BMP 44:11

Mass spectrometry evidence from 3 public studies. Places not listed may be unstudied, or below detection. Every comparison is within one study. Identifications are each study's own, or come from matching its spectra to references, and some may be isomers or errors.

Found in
  lung airways (Mus musculus) [2 studies]
  BT-549 cells (Homo sapiens) [1 study]

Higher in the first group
  house dust mite sensitization vs saline, filtered air, in microdissected lung airways of adult female BALB/c mice: 2.9-fold (n=8)
  house dust mite sensitization vs saline, filtered air, in microdissected lung airways of adult male BALB/c mice: 2.2-fold (n=8)